Bacillus subtilis yrbF, Sec translocon accessory complex subunit YrbF

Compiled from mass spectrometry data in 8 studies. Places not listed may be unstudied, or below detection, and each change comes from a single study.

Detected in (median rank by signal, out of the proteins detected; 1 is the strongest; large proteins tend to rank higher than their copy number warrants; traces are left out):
- spores  #300 of 1300 (1 study)
- cultured cells  #610 of 1700 (5 studies, 130 to 900)
- pellicle biofilm  #740 of 2500 (1 study)
- spores and germinating cells  #830 of 1500 (1 study)

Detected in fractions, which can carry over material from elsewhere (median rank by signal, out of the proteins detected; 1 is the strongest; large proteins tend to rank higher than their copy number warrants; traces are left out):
- cultured cells, soluble fraction  #350 of 1700 (1 study)

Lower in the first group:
- 3% ethanol (60 min) vs untreated, in stressosome deletion strain — Bacillus subtilis PY79 cells with clean deletion of rsbRA-rsbS and all other stressosome components — 1.6× (n=3)
- 3% ethanol (60 min) vs untreated, in rsbRA/rsbS stop-codon strain — Bacillus subtilis PY79 cells with stop codons in rsbRA and rsbS and deletion of other stressosome components — 1.8× (n=3)
- ymcA deletion vs (p)ppGpp0 parent, late exponential phase — Bacillus subtilis 168 cells grown in LB — 1.6× (n=4)
- moderate high-pressure superdormant spores vs initial dormant spores — spores of Bacillus subtilis strain PS533 — 1.7× (n=4)